CCHC-type zinc finger, nucleic acid-binding protein b (cnbpb) in Danio rerio [E7FCQ0]

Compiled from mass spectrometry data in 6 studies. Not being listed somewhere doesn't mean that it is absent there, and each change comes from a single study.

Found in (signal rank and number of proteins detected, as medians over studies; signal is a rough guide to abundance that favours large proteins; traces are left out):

* telencephalon [no. 350 of 700 (1 study)]
* tectum and habenula [no. 440 of 720 (1 study)]
* embryo [no. 1800 of 3800 (1 study)]
* larval trunk [no. 2900 of 6800 (1 study)]
* sperm [no. 2600 of 4700 (1 study)]
* ventricle [no. 3000 of 5000 (1 study)]
* atrium [no. 3500 of 5300 (1 study)]
* PAC2 cells [no. 4300 of 6400 (1 study)]